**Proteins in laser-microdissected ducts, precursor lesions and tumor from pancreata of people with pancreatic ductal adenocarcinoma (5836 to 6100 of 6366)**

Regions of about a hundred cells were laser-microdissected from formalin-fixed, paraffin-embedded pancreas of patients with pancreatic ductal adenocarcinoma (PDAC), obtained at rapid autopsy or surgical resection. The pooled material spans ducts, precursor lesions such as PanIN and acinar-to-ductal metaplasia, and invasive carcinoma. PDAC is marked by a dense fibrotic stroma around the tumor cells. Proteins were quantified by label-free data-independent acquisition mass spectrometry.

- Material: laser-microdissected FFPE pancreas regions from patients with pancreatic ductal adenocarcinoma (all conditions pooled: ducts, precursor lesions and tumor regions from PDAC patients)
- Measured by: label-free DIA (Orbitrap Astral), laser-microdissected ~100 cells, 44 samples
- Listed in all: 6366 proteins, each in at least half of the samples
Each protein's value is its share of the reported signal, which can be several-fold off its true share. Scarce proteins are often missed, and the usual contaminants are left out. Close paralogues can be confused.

| gene name | description | share (ppm) |
| --- | --- | --- |
| ATP2B3 | Plasma membrane calcium-transporting ATPase 3 | 7.7 |
| HAUS6 | HAUS augmin-like complex subunit 6 | 7.7 |
| DGAT1 | Diacylglycerol O-acyltransferase 1 | 7.7 |
| DNAJC25 | DnaJ homolog subfamily C member 25 | 7.7 |
| FERRY3 | Ferry endosomal RAB5 effector complex subunit 3 | 7.6 |
| ZC3H7A | Zinc finger CCCH domain-containing protein 7A | 7.6 |
| METTL17 | Ribosome assembly protein METTL17, mitochondrial | 7.6 |
| SERINC1 | Serine incorporator 1 | 7.6 |
| ORC5 | Origin recognition complex subunit 5 | 7.6 |
| TGS1 | Trimethylguanosine synthase | 7.6 |
| ABL1 | Tyrosine-protein kinase ABL1 | 7.6 |
| ZFYVE16 | Zinc finger FYVE domain-containing protein 16 | 7.6 |
| CRADD | Death domain-containing protein CRADD | 7.6 |
| FGFR1OP2 | FGFR1 oncogene partner 2 | 7.6 |
| MTHFR | Methylenetetrahydrofolate reductase (NADPH) | 7.6 |
| TDP2 | Tyrosyl-DNA phosphodiesterase 2 | 7.6 |
| ICA1 | Islet cell autoantigen 1 | 7.6 |
| MED16 | Mediator of RNA polymerase II transcription subunit 16 | 7.6 |
| TMEM168 | Transmembrane protein 168 | 7.6 |
| NRDE2 | Nuclear exosome regulator NRDE2 | 7.6 |
| HMCES | Abasic site processing protein HMCES | 7.6 |
| KCTD9 | BTB/POZ domain-containing protein KCTD9 | 7.6 |
| RBL2 | Retinoblastoma-like protein 2 | 7.6 |
| TSPYL1 | Testis-specific Y-encoded-like protein 1 | 7.5 |
| FAM174A | Membrane protein FAM174A | 7.5 |
| SMPDL3A | Cyclic GMP-AMP phosphodiesterase SMPDL3A | 7.5 |
| CASP9 | Caspase-9 | 7.5 |
| ANO1 | Anoctamin-1 | 7.5 |
| TFPI | Tissue factor pathway inhibitor | 7.5 |
| COA7 | Cytochrome c oxidase assembly factor 7 | 7.5 |
| TTC19 | Tetratricopeptide repeat protein 19, mitochondrial | 7.5 |
| DVL1 | Segment polarity protein dishevelled homolog DVL-1 | 7.5 |
| NCAPD3 | Condensin-2 complex subunit D3 | 7.5 |
| ATPAF2 | ATP synthase mitochondrial F1 complex assembly factor 2 | 7.5 |
| RPAP1 | RNA polymerase II-associated protein 1 | 7.5 |
| VASN | Vasorin | 7.5 |
| DHRS13 | Dehydrogenase/reductase SDR family member 13 | 7.4 |
| ZSWIM8 | Zinc finger SWIM domain-containing protein 8 | 7.4 |
| ACTR8 | Actin-related protein 8 | 7.4 |
| NT5C3B | 7-methylguanosine phosphate-specific 5'-nucleotidase | 7.4 |
| AGAP1 | Arf-GAP with GTPase, ANK repeat and PH domain-containing protein 1 | 7.4 |
| NDUFA4L2 | NADH dehydrogenase [ubiquinone] 1 alpha subcomplex subunit 4-like 2 | 7.4 |
| FRMD6 | FERM domain-containing protein 6 | 7.4 |
| MECOM | Histone-lysine N-methyltransferase MECOM | 7.4 |
| ARSD | Arylsulfatase D | 7.4 |
| TCAF2 | TRPM8 channel-associated factor 2 | 7.3 |
| ACTR5 | Actin-related protein 5 | 7.3 |
| WDR6 | tRNA (34-2'-O)-methyltransferase regulator WDR6 | 7.3 |
| ARHGAP44 | Rho GTPase-activating protein 44 | 7.3 |
| WDR4 | tRNA (guanine-N(7)-)-methyltransferase non-catalytic subunit WDR4 | 7.3 |
| ATE1 | Arginyl-tRNA--protein transferase 1 | 7.3 |
| TOMM7 | Mitochondrial import receptor subunit TOM7 homolog | 7.3 |
| MYO19 | Unconventional myosin-XIX | 7.3 |
| CHD1 | Chromodomain-helicase-DNA-binding protein 1 | 7.3 |
| DYRK1A | Dual specificity tyrosine-phosphorylation-regulated kinase 1A | 7.3 |
| USP28 | Ubiquitin carboxyl-terminal hydrolase 28 | 7.3 |
| COL7A1 | Collagen alpha-1(VII) chain | 7.2 |
| KCTD18 | BTB/POZ domain-containing protein KCTD18 | 7.2 |
| DHRS11 | Dehydrogenase/reductase SDR family member 11 | 7.2 |
| MARVELD2 | MARVEL domain-containing protein 2 | 7.2 |
| FHIP1A | FHF complex subunit HOOK-interacting protein 1A | 7.2 |
| ERAL1 | GTPase Era, mitochondrial | 7.2 |
| C1GALT1C1 | C1GALT1-specific chaperone 1 | 7.2 |
| SEL1L3 | Protein sel-1 homolog 3 | 7.2 |
| SYNM | Synemin | 7.2 |
| ACAD11 | Acyl-CoA dehydrogenase family member 11 | 7.2 |
| PIBF1 | Progesterone-induced-blocking factor 1 | 7.2 |
| UBIAD1 | UbiA prenyltransferase domain-containing protein 1 | 7.2 |
| ZFYVE1 | Zinc finger FYVE domain-containing protein 1 | 7.2 |
| MBLAC2 | Acyl-coenzyme A thioesterase MBLAC2 | 7.2 |
| BCL3 | B-cell lymphoma 3 protein | 7.1 |
| DGCR8 | Microprocessor complex subunit DGCR8 | 7.1 |
| CLIC2 | Chloride intracellular channel protein 2 | 7.1 |
| SIPA1L1 | Signal-induced proliferation-associated 1-like protein 1 | 7.1 |
| STAP2 | Signal-transducing adaptor protein 2 | 7.1 |
| GTF2H2/GTF2H2C | General transcription factor IIH subunit 2 | 7.1 |
| BTN2A1 | Butyrophilin subfamily 2 member A1 | 7.1 |
| SQLE | Squalene monooxygenase | 7.1 |
| NAA30 | N-alpha-acetyltransferase 30 | 7.1 |
| ATXN1L | Ataxin-1-like | 7.1 |
| ADAM28 | Disintegrin and metalloproteinase domain-containing protein 28 | 7.1 |
| METTL5 | rRNA N(6)-adenosine-methyltransferase METTL5 | 7.1 |
| TTI1 | TELO2-interacting protein 1 homolog | 7.1 |
| TAF5L | TAF5-like RNA polymerase II p300/CBP-associated factor-associated factor 65 kDa subunit 5L | 7.1 |
| WAS | Actin nucleation-promoting factor WAS | 7.1 |
| MTRR | Methionine synthase reductase | 7 |
| ITPR1 | Inositol 1,4,5-trisphosphate-gated calcium channel ITPR1 | 7 |
| WDR54 | WD repeat-containing protein 54 | 7 |
| HSBP1 | Heat shock factor-binding protein 1 | 7 |
| FES | Tyrosine-protein kinase Fes/Fps | 7 |
| PCMTD1 | Protein-L-isoaspartate O-methyltransferase domain-containing protein 1 | 7 |
| CRLF3 | Cytokine receptor-like factor 3 | 7 |
| CAMSAP1 | Calmodulin-regulated spectrin-associated protein 1 | 7 |
| XYLT2 | Xylosyltransferase 2 | 7 |
| RBMX2 | RNA-binding motif protein, X-linked 2 | 7 |
| PREX1 | Phosphatidylinositol 3,4,5-trisphosphate-dependent Rac exchanger 1 protein | 7 |
| FBXO21 | F-box only protein 21 | 6.9 |
| PIAS1 | E3 SUMO-protein ligase PIAS1 | 6.9 |
| PTCD1 | Pentatricopeptide repeat-containing protein 1, mitochondrial | 6.9 |
| MTCL2 | Microtubule cross-linking factor 2 | 6.9 |
| CARD10 | Caspase recruitment domain-containing protein 10 | 6.9 |
| PPP1R9A | Neurabin-1 | 6.9 |
| CLN5 | Bis(monoacylglycero)phosphate synthase CLN5 | 6.9 |
| NDUFAF7 | Protein arginine methyltransferase NDUFAF7, mitochondrial | 6.9 |
| PIP4K2B | Phosphatidylinositol 5-phosphate 4-kinase type-2 beta | 6.9 |
| MAST4 | Microtubule-associated serine/threonine-protein kinase 4 | 6.9 |
| ATF7 | Cyclic AMP-dependent transcription factor ATF-7 | 6.9 |
| TMEM163 | Transmembrane protein 163 | 6.9 |
| CARD6 | Caspase recruitment domain-containing protein 6 | 6.9 |
| LENG1 | Leukocyte receptor cluster member 1 | 6.9 |
| ANKRD13A | Ankyrin repeat domain-containing protein 13A | 6.9 |
| LRMDA | Leucine-rich melanocyte differentiation-associated protein | 6.9 |
| QPCT | Glutaminyl-peptide cyclotransferase | 6.8 |
| NOTCH3 | Neurogenic locus notch homolog protein 3 | 6.8 |
| VAV1 | Proto-oncogene vav | 6.8 |
| MAGI3 | Membrane-associated guanylate kinase, WW and PDZ domain-containing protein 3 | 6.8 |
| CWF19L2 | CWF19-like protein 2 | 6.8 |
| HAT1 | Histone acetyltransferase type B catalytic subunit | 6.8 |
| KCTD15 | BTB/POZ domain-containing protein KCTD15 | 6.8 |
| PPP4R2 | Serine/threonine-protein phosphatase 4 regulatory subunit 2 | 6.8 |
| AFF2 | AF4/FMR2 family member 2 | 6.7 |
| UGT8 | 2-hydroxyacylsphingosine 1-beta-galactosyltransferase | 6.7 |
| COPS7B | COP9 signalosome complex subunit 7b | 6.7 |
| RAD9A | Cell cycle checkpoint control protein RAD9A | 6.7 |
| PRDM10 | PR domain zinc finger protein 10 | 6.7 |
| TRAF3IP2 | E3 ubiquitin ligase TRAF3IP2 | 6.7 |
| POMGNT2 | Protein O-linked-mannose beta-1,4-N-acetylglucosaminyltransferase 2 | 6.7 |
| RAB20 | Ras-related protein Rab-20 | 6.7 |
| IGLV3-19 | Immunoglobulin lambda variable 3-19 | 6.7 |
| MALSU1 | Mitochondrial assembly of ribosomal large subunit protein 1 | 6.7 |
| SSNA1 | Microtubule nucleation factor SSNA1 | 6.7 |
| CCDC91 | Coiled-coil domain-containing protein 91 | 6.7 |
| TAF10 | Transcription initiation factor TFIID subunit 10 | 6.7 |
| USP34 | Ubiquitin carboxyl-terminal hydrolase 34 | 6.7 |
| H2AX | Histone H2AX | 6.7 |
| SYF2 | Pre-mRNA-splicing factor SYF2 | 6.7 |
| TLCD3A | TLC domain-containing protein 3A | 6.6 |
| CHKB | Choline/ethanolamine kinase | 6.6 |
| AFG1L | AFG1-like ATPase | 6.6 |
| GTPBP10 | GTP-binding protein 10 | 6.6 |
| SRGAP1 | SLIT-ROBO Rho GTPase-activating protein 1 | 6.6 |
| MEF2D | Myocyte-specific enhancer factor 2D | 6.6 |
| GRTP1 | Growth hormone-regulated TBC protein 1 | 6.6 |
| SYVN1 | E3 ubiquitin-protein ligase synoviolin | 6.6 |
| IFI44L | Interferon-induced protein 44-like | 6.6 |
| IFT56 | Intraflagellar transport protein 56 | 6.6 |
| PXMP4 | Peroxisomal membrane protein 4 | 6.6 |
| CRACDL | CRACD-like protein | 6.6 |
| TATDN3 | Deoxyribonuclease TATDN3 | 6.6 |
| PDE5A | cGMP-specific 3',5'-cyclic phosphodiesterase | 6.6 |
| IFT172 | Intraflagellar transport protein 172 homolog | 6.5 |
| GRM1 | Metabotropic glutamate receptor 1 | 6.5 |
| R3HCC1 | R3H and coiled-coil domain-containing protein 1 | 6.5 |
| ATF7IP | Activating transcription factor 7-interacting protein 1 | 6.5 |
| SPHK1 | Sphingosine kinase 1 | 6.5 |
| TMEM41B | Transmembrane protein 41B | 6.5 |
| RPUSD2 | Pseudouridylate synthase RPUSD2 | 6.5 |
| ZNF888 | Zinc finger protein 888 | 6.5 |
| SHH | Sonic hedgehog protein | 6.5 |
| ZBED1 | E3 SUMO-protein ligase ZBED1 | 6.5 |
| CROT | Peroxisomal carnitine O-octanoyltransferase | 6.5 |
| MTMR3 | Phosphatidylinositol-3,5-bisphosphate 3-phosphatase MTMR3 | 6.5 |
| ST7 | Suppressor of tumorigenicity 7 protein | 6.5 |
| CBX7 | Chromobox protein homolog 7 | 6.5 |
| FARS2 | Phenylalanine--tRNA ligase, mitochondrial | 6.4 |
| ELP6 | Elongator complex protein 6 | 6.4 |
| CXXC5 | CXXC-type zinc finger protein 5 | 6.4 |
| UGGT2 | UDP-glucose:glycoprotein glucosyltransferase 2 | 6.4 |
| ZNF593 | Zinc finger protein 593 | 6.4 |
| MGLL | Monoglyceride lipase | 6.4 |
| PIK3C2B | Phosphatidylinositol 4-phosphate 3-kinase C2 domain-containing subunit beta | 6.4 |
| BPIFB1 | BPI fold-containing family B member 1 | 6.4 |
| GTPBP3 | 5-taurinomethyluridine-[tRNA] synthase subunit GTPB3, mitochondrial | 6.4 |
| SDR16C5 | Epidermal retinol dehydrogenase 2 | 6.4 |
| GUCY1A2 | Guanylate cyclase soluble subunit alpha-2 | 6.4 |
| FCGR1A | High affinity immunoglobulin gamma Fc receptor I | 6.4 |
| FKRP | Ribitol 5-phosphate transferase FKRP | 6.4 |
| DHPS | Deoxyhypusine synthase | 6.4 |
| ACTN2 | Alpha-actinin-2 | 6.4 |
| SULF1 | Extracellular sulfatase Sulf-1 | 6.4 |
| ANAPC5 | Anaphase-promoting complex subunit 5 | 6.3 |
| GPAT3 | Glycerol-3-phosphate acyltransferase 3 | 6.3 |
| TNRC6B | Trinucleotide repeat-containing gene 6B protein | 6.3 |
| HAUS5 | HAUS augmin-like complex subunit 5 | 6.3 |
| NECTIN3 | Nectin-3 | 6.3 |
| PHKA1 | Phosphorylase b kinase regulatory subunit alpha, skeletal muscle isoform | 6.3 |
| WDFY3 | WD repeat and FYVE domain-containing protein 3 | 6.3 |
| ELL | RNA polymerase II elongation factor ELL | 6.3 |
| IFNGR1 | Interferon gamma receptor 1 | 6.3 |
| SUPT7L | STAGA complex 65 subunit gamma | 6.3 |
| TMED8 | Protein TMED8 | 6.3 |
| MRTFA | Myocardin-related transcription factor A | 6.3 |
| KIAA1191 | Putative monooxygenase p33MONOX | 6.3 |
| PHLDA3 | Pleckstrin homology-like domain family A member 3 | 6.3 |
| GDPD3 | Lysophospholipase D GDPD3 | 6.2 |
| ZFYVE21 | Zinc finger FYVE domain-containing protein 21 | 6.2 |
| MBD3 | Methyl-CpG-binding domain protein 3 | 6.2 |
| ARFRP1 | ADP-ribosylation factor-related protein 1 | 6.2 |
| CCDC71L | Coiled-coil domain-containing protein 71L | 6.2 |
| UBQLN4 | Ubiquilin-4 | 6.2 |
| EYA3 | Protein phosphatase EYA3 | 6.2 |
| MCUR1 | Mitochondrial calcium uniporter regulator 1 | 6.2 |
| TPSB2/TPSAB1 | Tryptase beta-2 | 6.2 |
| ECD | Protein ecdysoneless homolog | 6.2 |
| DENND6A | Protein DENND6A | 6.2 |
| RAF1 | RAF proto-oncogene serine/threonine-protein kinase | 6.2 |
| COMMD1 | COMM domain-containing protein 1 | 6.2 |
| MARF1 | Meiosis regulator and mRNA stability factor 1 | 6.2 |
| ZNF512B | Zinc finger protein 512B | 6.1 |
| ABI3 | ABI gene family member 3 | 6.1 |
| MAPKAP1 | Target of rapamycin complex 2 subunit MAPKAP1 | 6.1 |
| GET1 | Guided entry of tail-anchored proteins factor 1 | 6.1 |
| NCS1 | Neuronal calcium sensor 1 | 6.1 |
| DCTN6 | Dynactin subunit 6 | 6.1 |
| OGFOD1 | Prolyl 3-hydroxylase OGFOD1 | 6.1 |
| CABLES1 | CDK5 and ABL1 enzyme substrate 1 | 6.1 |
| TSPAN14 | Tetraspanin-14 | 6.1 |
| SETMAR | Histone-lysine N-methyltransferase SETMAR | 6.1 |
| KSR1 | Kinase suppressor of Ras 1 | 6.1 |
| NAALADL2 | Inactive N-acetylated-alpha-linked acidic dipeptidase-like protein 2 | 6 |
| GTF2H1 | General transcription factor IIH subunit 1 | 6 |
| ADARB1 | Double-stranded RNA-specific editase 1 | 6 |
| NEU2 | Sialidase-2 | 6 |
| MTRES1 | Mitochondrial transcription rescue factor 1 | 6 |
| LRRC14 | Leucine-rich repeat-containing protein 14 | 6 |
| ABI3BP | Target of Nesh-SH3 | 6 |
| POLR3B | DNA-directed RNA polymerase III subunit RPC2 | 6 |
| DLG5 | Disks large homolog 5 | 5.9 |
| C7orf25 | UPF0415 protein C7orf25 | 5.9 |
| UCK1 | Uridine-cytidine kinase 1 | 5.9 |
| ZNF292 | Zinc finger protein 292 | 5.9 |
| SAAL1 | Protein SAAL1 | 5.9 |
| FER1L6 | Fer-1-like protein 6 | 5.9 |
| TADA3 | Transcriptional adapter 3 | 5.9 |
| MYO1G | Unconventional myosin-Ig | 5.9 |
| MBIP | MAP3K12-binding inhibitory protein 1 | 5.9 |
| MTIF3 | Translation initiation factor IF-3, mitochondrial | 5.9 |
| SAT2 | Thialysine N-epsilon-acetyltransferase | 5.8 |
| ABHD4 | (Lyso)-N-acylphosphatidylethanolamine lipase | 5.8 |
| NEK1 | Serine/threonine-protein kinase Nek1 | 5.8 |
| PVR | Poliovirus receptor | 5.8 |
| SVIP | Small VCP/p97-interacting protein | 5.8 |
| SIRT6 | NAD-dependent protein deacylase sirtuin-6 | 5.8 |
| PLAT | Tissue-type plasminogen activator | 5.8 |
| SCARB1 | Scavenger receptor class B member 1 | 5.8 |
| CCDC88A | Girdin | 5.8 |
| MED20 | Mediator of RNA polymerase II transcription subunit 20 | 5.7 |
| SAMD9L | Sterile alpha motif domain-containing protein 9-like | 5.7 |
| TXLNG | Gamma-taxilin | 5.7 |
| GFER | FAD-linked sulfhydryl oxidase ALR | 5.7 |
| ARL15 | ADP-ribosylation factor-like protein 15 | 5.7 |
| AFMID | Kynurenine formamidase | 5.7 |
| GNB1L | Guanine nucleotide-binding protein subunit beta-like protein 1 | 5.7 |
| ARL6 | ADP-ribosylation factor-like protein 6 | 5.7 |
| PPP1R3G | Protein phosphatase 1 regulatory subunit 3G | 5.7 |
| CDC45 | Cell division control protein 45 homolog | 5.7 |
| PHACTR2 | Phosphatase and actin regulator 2 | 5.7 |
| CCNT1 | Cyclin-T1 | 5.7 |
| KIDINS220 | Kinase D-interacting substrate of 220 kDa | 5.7 |
| HELZ | Probable helicase with zinc finger domain | 5.7 |
| TBPL1 | TATA box-binding protein-like 1 | 5.7 |
| ATP13A2 | Polyamine-transporting ATPase 13A2 | 5.7 |
| YEATS2 | YEATS domain-containing protein 2 | 5.7 |
| KLF3 | Krueppel-like factor 3 | 5.7 |
| LTV1 | Protein LTV1 homolog | 5.7 |